PE P-42:1

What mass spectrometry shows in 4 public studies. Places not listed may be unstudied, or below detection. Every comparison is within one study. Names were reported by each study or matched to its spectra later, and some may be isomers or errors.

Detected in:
• sciatic nerve (Mus musculus) [3 studies]
• retina (Mus musculus) [1 study]
• blood plasma (Mus musculus) [1 study]
• kidney (Mus musculus) [1 study]
• dorsal root ganglion (Mus musculus) [1 study]
• cultured cells (Trypanosoma brucei brucei) [1 study]

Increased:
• cultured bloodstream-form Trypanosoma brucei brucei strain 427 cells; MMV688797 (0.5 µM, 5 h) vs DMSO: 2.1-fold (n=4)

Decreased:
• cultured bloodstream-form Trypanosoma brucei brucei strain 427 cells; MMV689028 (0.5 µM, 5 h) vs DMSO: 2.5-fold (n=4)